Plastin-3 (PLS3), Bos taurus

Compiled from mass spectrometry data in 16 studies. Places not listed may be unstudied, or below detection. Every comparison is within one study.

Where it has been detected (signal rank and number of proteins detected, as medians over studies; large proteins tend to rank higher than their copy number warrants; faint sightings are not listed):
- granulosa cells — no. 57 of 4100 (1 study)
- kidney — no. 120 of 5200 (1 study)
- rumen epithelium — no. 100 of 3000 (1 study)
- myoblasts — no. 260 of 4800 (1 study)
- MDBK cells — no. 270 of 3100 (1 study)
- soft palate epithelial cells (Bos taurus with Foot-and-mouth disease virus) — no. 260 of 2400 (1 study)
- MDBK cells (Bos taurus with Caprine alphaherpesvirus 1) — no. 330 of 3100 (1 study)
- arcuate nucleus — no. 460 of 4300 (1 study)
- blood serum — no. 190 of 400 (1 study)
- endometrial epithelial cells — no. 610 of 1700 (1 study)
- anterior pituitary — no. 1000 of 3800 (1 study)
- corpus luteum — no. 810 of 1700 (1 study)
- submandibular gland — no. 1100 of 3100 (1 study)
- testis — no. 1400 of 4400 (1 study)

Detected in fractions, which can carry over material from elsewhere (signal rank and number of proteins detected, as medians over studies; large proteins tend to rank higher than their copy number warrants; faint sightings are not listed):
- uterine fluid, extracellular vesicles — no. 370 of 2100 (1 study)
- lens cortex, insoluble fraction — no. 310 of 1200 (1 study)
- ovarian medulla, decellularized extracellular matrix — no. 600 of 2200 (1 study)

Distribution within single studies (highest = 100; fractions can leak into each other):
- ovarian medulla decellularized extracellular matrix 100, ovarian cortex decellularized extracellular matrix 83, oviduct decellularized extracellular matrix 49, endometrium decellularized extracellular matrix 20

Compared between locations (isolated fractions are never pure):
- endometrium vs oviduct — Bos taurus decellularized extracellular matrix — 2.3× lower (n=10)